## TUFM, Elongation factor Tu in Felis catus

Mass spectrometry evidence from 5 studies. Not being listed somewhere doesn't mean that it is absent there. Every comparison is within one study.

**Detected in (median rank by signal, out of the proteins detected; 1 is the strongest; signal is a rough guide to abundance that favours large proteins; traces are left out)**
* oocytes | no. 80 of 3200 (1 study)
* brain | no. 120 of 1300 (1 study)
* renal cortex | no. 190 of 2600 (1 study)
* renal medulla | no. 240 of 2400 (1 study)
* heart | no. 120 of 530 (1 study)
* skeletal muscle | no. 610 of 2100 (1 study)
* connective tissue | no. 1200 of 1800 (1 study)